## Single-stranded DNA-binding protein 3 (SSBP3) in Gallus gallus

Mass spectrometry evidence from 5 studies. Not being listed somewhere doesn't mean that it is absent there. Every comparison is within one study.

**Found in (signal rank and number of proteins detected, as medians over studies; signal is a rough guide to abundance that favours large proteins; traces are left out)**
* midbrain  rank 1300 of 5800 (1 study)
* brain  rank 2200 of 6300 (1 study)
* chondrogenic micromass culture  rank 3500 of 5900 (1 study)
* bursa of Fabricius (Gallus gallus with Reticuloendotheliosis virus)  rank 3700 of 5600 (1 study)
* DT40 cells  rank 4000 of 6100 (1 study)

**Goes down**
* day 15 vs day 1 of chondrogenic culture [chondrogenic micromass cultures from chicken embryonic limb bud chondroprogenitor cells]: quantified only in Day 1 (n=3)
* day 6 vs day 1 of chondrogenic culture [chondrogenic micromass cultures from chicken embryonic limb bud chondroprogenitor cells]: 3.9x (n=3)